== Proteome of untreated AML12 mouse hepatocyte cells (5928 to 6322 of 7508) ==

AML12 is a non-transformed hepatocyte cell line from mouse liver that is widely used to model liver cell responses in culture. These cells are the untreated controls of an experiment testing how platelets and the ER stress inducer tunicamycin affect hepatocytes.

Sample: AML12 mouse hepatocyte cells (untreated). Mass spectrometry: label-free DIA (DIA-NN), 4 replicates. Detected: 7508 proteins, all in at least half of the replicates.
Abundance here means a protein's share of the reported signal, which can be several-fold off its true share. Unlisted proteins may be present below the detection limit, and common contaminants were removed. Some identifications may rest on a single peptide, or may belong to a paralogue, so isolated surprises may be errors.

rank	gene	share (ppm)
5928	Cep41	9.7
5929	Phf2	9.7
5930	Traf6	9.7
5931	Braf	9.7
5932	Nfat5	9.7
5933	Lrp10	9.7
5934	Mlst8	9.7
5935	Prkx	9.7
5936	Gpr107	9.7
5937	Vps8	9.7
5938	Zfyve16	9.7
5939	Spp1	9.7
5940	Aamdc	9.7
5941	Rhbdd2	9.7
5942	Cdkn2b	9.7
5943	Taf6	9.7
5944	Kif18b	9.7
5945	Ccnt2/Ccnt1	9.6
5946	Mtmr1	9.6
5947	Pithd1	9.6
5948	Mto1	9.6
5949	Smg5	9.6
5950	Exoc6b	9.6
5951	mt-Co3	9.6
5952	Syde1	9.6
5953	Prkab2/Prkab1	9.6
5954	Ppm1l	9.6
5955	Msh3	9.6
5956	Abl2	9.6
5957	Ccnl1	9.6
5958	Pex1	9.6
5959	Dtnbp1	9.5
5960	Slc4a11	9.5
5961	Ap4s1	9.5
5962	Macir	9.5
5963	Arl15	9.5
5964	Pacc1	9.5
5965	Chml	9.5
5966	Smim12	9.5
5967	Tlcd2	9.5
5968	Chn2	9.5
5969	Inpp5j	9.5
5970	Zdhhc5	9.5
5971	Orc2	9.5
5972	Inpp4a	9.5
5973	Pet117	9.5
5974	Elf4	9.5
5975	Fastkd5	9.5
5976	Aatk	9.5
5977	Ndufaf5	9.5
5978	Cnnm3	9.5
5979	Amot	9.5
5980	Cnpy4	9.5
5981	Polr1h	9.5
5982	Tbck	9.4
5983	rp9	9.4
5984	Mgat4b	9.4
5985	Tsc2	9.4
5986	Klhl42	9.4
5987	Katnb1	9.4
5988	Brca1	9.4
5989	Slc25a32	9.4
5990	Mtmr12	9.4
5991	Gxylt2	9.4
5992	Tmem147	9.4
5993	Tgfbrap1	9.4
5994	Q9CWU4	9.4
5995	Rhbdf2	9.3
5996	Nup42	9.3
5997	Kmt2b	9.3
5998	Rab28	9.3
5999	Map3k7	9.3
6000	Lzts2	9.3
6001	Map3k11	9.3
6002	Rhobtb3	9.3
6003	Cwf19l2	9.3
6004	Med31	9.3
6005	Itfg1	9.3
6006	Mndal/Ifi204	9.3
6007	Ankrd49	9.3
6008	Pus3	9.2
6009	Klhdc2	9.2
6010	Yeats2	9.2
6011	Cdk5rap2	9.2
6012	Nusap1	9.2
6013	Ogfod1	9.2
6014	Cldn12	9.2
6015	Pwwp2b	9.2
6016	Tmem259	9.2
6017	Armcx3	9.2
6018	Pla2g4a	9.2
6019	Parp16	9.2
6020	Hscb	9.2
6021	Sufu	9.2
6022	Fsaf1	9.2
6023	Rc3h1	9.2
6024	Fam83d	9.2
6025	Jmjd8	9.2
6026	Dhx34	9.1
6027	Vav3	9.1
6028	Pde4c	9.1
6029	Cdkn2aipnl	9.1
6030	Rictor	9.1
6031	Slc43a2	9.1
6032	Tasor2	9.1
6033	Gmnn	9.1
6034	Taf1	9.1
6035	Abitram	9.1
6036	Hspa1b/Hspa1a	9.1
6037	Mbnl1	9.1
6038	Rps6ka2	9.1
6039	Jmy	9.1
6040	Zbed6	9.1
6041	Adgrg2	9.1
6042	Pdpr	9.1
6043	Fbxo28	9.1
6044	Inpp5b	9.1
6045	Elf1	9.1
6046	Dhx40	9.1
6047	Zmym4	9.1
6048	Srp19	9.1
6049	Tle5	9
6050	Sowahc	9
6051	Exoc1l	9
6052	Abcd1	9
6053	Znf219	9
6054	Psd3	9
6055	Acd	9
6056	Ptov1	9
6057	Fnbp1	9
6058	Nek8	9
6059	Samtor	9
6060	Ubtd1	9
6061	Tob1	9
6062	Arhgap42	9
6063	Ric1	9
6064	Vps37a	9
6065	Tmed3	9
6066	Fut8	9
6067	Ak1	9
6068	Obi1	9
6069	Bag4	9
6070	Saysd1	9
6071	Marchf6	9
6072	Fra10ac1	9
6073	Dmxl2	9
6074	Traf7	9
6075	Pik3ca	9
6076	Papolg	8.9
6077	Mbtd1	8.9
6078	Tcp11l1	8.9
6079	Prelid3b	8.9
6080	Gpr108	8.9
6081	Atxn3	8.9
6082	Ift74	8.9
6083	Galt	8.9
6084	Tnfaip3	8.9
6085	Tbc1d2	8.9
6086	Scrn3	8.9
6087	Gpalpp1	8.9
6088	Dtx3l	8.9
6089	Dnajc16	8.9
6090	Cnp	8.9
6091	Cobl	8.9
6092	Epn3	8.9
6093	Dnase2	8.9
6094	Atpsckmt	8.9
6095	Fam76a	8.9
6096	Xpc	8.8
6097	Tmem37	8.8
6098	Acap2	8.8
6099	Dhdds	8.8
6100	Cry1/Cry2	8.8
6101	Slc9a8	8.8
6102	Eapp	8.8
6103	Tdp1	8.8
6104	Fam120b	8.8
6105	Phyh	8.8
6106	Dicer1	8.8
6107	Kdm1b	8.8
6108	Gli1	8.8
6109	Mtfr1	8.8
6110	C2cd5	8.8
6111	Ogfod3	8.8
6112	Wdr90	8.8
6113	Cfap298	8.8
6114	Chchd2	8.8
6115	Pdgfb	8.8
6116	Pacs2/Pacs1	8.8
6117	Sema4b	8.7
6118	Eif4ebp1	8.7
6119	Pank4	8.7
6120	Rnf31	8.7
6121	Mtrf1l	8.7
6122	Wdr41	8.7
6123	Slc44a1	8.7
6124	Pcmtd1	8.7
6125	Eif2ak3	8.7
6126	Kdm5c	8.7
6127	Tpst1	8.7
6128	Q8K207	8.7
6129	Mthfsd	8.7
6130	Vhl	8.7
6131	Twsg1	8.7
6132	Eps8	8.7
6133	Cyp4f14	8.7
6134	Mphosph6	8.7
6135	Nsun5	8.6
6136	Znf330	8.6
6137	Timm8a2	8.6
6138	Tmem131	8.6
6139	Fosl2	8.6
6140	Bloc1s6	8.6
6141	Gkap1	8.6
6142	Ift80	8.6
6143	Lrsam1	8.6
6144	Ptprg	8.6
6145	Timm8b	8.6
6146	Psen2	8.6
6147	Prkdc	8.6
6148	Hycc1	8.6
6149	Ggta1	8.6
6150	Meak7	8.6
6151	Wdr20	8.6
6152	Rogdi	8.6
6153	Klhl26	8.6
6154	Ckap2l	8.6
6155	Ngly1	8.6
6156	Lrrc7/Erbin	8.6
6157	Plekhf1	8.6
6158	Slc9a6	8.6
6159	Cdk5rap1	8.6
6160	Rap2a	8.6
6161	Proser2	8.6
6162	Gramd2b	8.6
6163	Q8BGC1	8.5
6164	Tmem129	8.5
6165	Zfyve19	8.5
6166	Abhd17a	8.5
6167	Kdm5a	8.5
6168	Rcbtb1	8.5
6169	Iqcb1	8.5
6170	Hcfc2	8.5
6171	Jade3	8.5
6172	Ccl2	8.5
6173	Tfdp1	8.5
6174	Cdc45	8.5
6175	Paxip1	8.5
6176	Smarcal1	8.5
6177	Ndufab1	8.5
6178	Adap2	8.5
6179	Usp33	8.5
6180	Atg9a	8.5
6181	Nfya	8.5
6182	Padi1	8.4
6183	Pdp1	8.4
6184	Siae	8.4
6185	Zfand2b	8.4
6186	Stx16	8.4
6187	Tubgcp5	8.4
6188	Caskin2	8.4
6189	Nudt6	8.4
6190	Rrad	8.4
6191	Atn1	8.4
6192	Rab3a	8.4
6193	Tsr2	8.4
6194	Dusp22	8.4
6195	Pigo	8.4
6196	Dip2a	8.4
6197	Gstm7	8.4
6198	Cnep1r1	8.4
6199	Foxp4	8.4
6200	Slbp	8.4
6201	Chpf	8.3
6202	Mbip	8.3
6203	Irs2	8.3
6204	Pold4	8.3
6205	Ccm2	8.3
6206	Fanca	8.3
6207	Sdf4	8.3
6208	Kifc3	8.3
6209	Mblac1	8.3
6210	Cyth1	8.3
6211	Ext1	8.3
6212	Parp9	8.3
6213	Grn	8.3
6214	Mecp2	8.3
6215	Mef2d	8.3
6216	Arhgap21	8.3
6217	Slc9a1	8.3
6218	Galc	8.3
6219	Znf592	8.3
6220	Abhd13	8.2
6221	Ppm1d	8.2
6222	Il6st	8.2
6223	Nsun6	8.2
6224	Gba2	8.2
6225	Sec31b/Sec31a	8.2
6226	Btbd1	8.2
6227	Pwwp3a	8.2
6228	Get1	8.2
6229	Fbxo11	8.2
6230	Cmtm4	8.2
6231	Glce	8.2
6232	Tab2	8.2
6233	Atp11b	8.2
6234	C9orf72	8.2
6235	Znhit6	8.2
6236	Abcb11	8.2
6237	Sp1	8.2
6238	Fkrp	8.2
6239	Asap2	8.2
6240	Atp2b4	8.2
6241	Rundc1	8.2
6242	Shank2	8.2
6243	Q5EBG8	8.2
6244	Prpf18	8.1
6245	Mtrfr	8.1
6246	Marf1	8.1
6247	Nlrx1	8.1
6248	Ift56	8.1
6249	Tln2	8.1
6250	Arl6ip6	8.1
6251	Tfr2	8.1
6252	Klf3	8.1
6253	Msantd4	8.1
6254	Ugcg	8.1
6255	Asf1b	8.1
6256	Itpr2	8.1
6257	Zdhhc12	8.1
6258	Fam193a	8.1
6259	Ddx11	8.1
6260	Ubn2	8.1
6261	Thap12	8.1
6262	Txnrd3	8.1
6263	Ess2	8.1
6264	Vcpkmt	8.1
6265	Pld1	8.1
6266	Ift70a1/Ift70b	8
6267	Ercc4	8
6268	Grcc10	8
6269	Sting1	8
6270	Bscl2	8
6271	Prmt6	8
6272	Pex26	8
6273	Cox19	8
6274	Crtc2	8
6275	Rgl2	8
6276	Stx18	8
6277	Trpc4ap	8
6278	Zcchc2	8
6279	Polk	8
6280	Cox16	8
6281	Actr6	8
6282	Fig4	8
6283	Atf2	8
6284	Tor3a	8
6285	Chrne	7.9
6286	Atad5	7.9
6287	Mon1b	7.9
6288	Pdk2	7.9
6289	Wnk4	7.9
6290	Chek2	7.9
6291	Neurl4	7.9
6292	Thnsl1	7.9
6293	Pias2	7.9
6294	Zhx2	7.9
6295	Fgd4	7.9
6296	Znf260	7.9
6297	Sil1	7.9
6298	Pkd2	7.9
6299	Selenon	7.9
6300	Rrp36	7.9
6301	Vezt	7.9
6302	Lrrc8d	7.9
6303	Tstd3	7.9
6304	Ccdc90b	7.9
6305	Mad2l2	7.9
6306	Fbxo45	7.9
6307	Hmg20b	7.9
6308	Oscp1	7.9
6309	Epb41l1	7.9
6310	Zfp91	7.8
6311	Acvr1	7.8
6312	Abcc10	7.8
6313	Neo1	7.8
6314	Usf1/Usf2	7.8
6315	Smurf2	7.8
6316	Lmbrd2	7.8
6317	Tbpl1	7.8
6318	Ino80	7.8
6319	Slc25a51	7.8
6320	Axin1	7.8
6321	Scaf4	7.8
6322	Cdc26	7.8